== Neurospora crassa NCU09861 – Ser/Thr protein phosphatase [V5IKS5] ==

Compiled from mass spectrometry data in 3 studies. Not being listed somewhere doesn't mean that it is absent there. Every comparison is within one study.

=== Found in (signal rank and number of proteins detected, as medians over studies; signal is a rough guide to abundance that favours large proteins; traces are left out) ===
- mycelium: no. 160 of 3600 (1 study)
- conidia: no. 170 of 3600 (1 study)
- cultured cells: no. 470 of 3200 (2 studies, 330 to 620)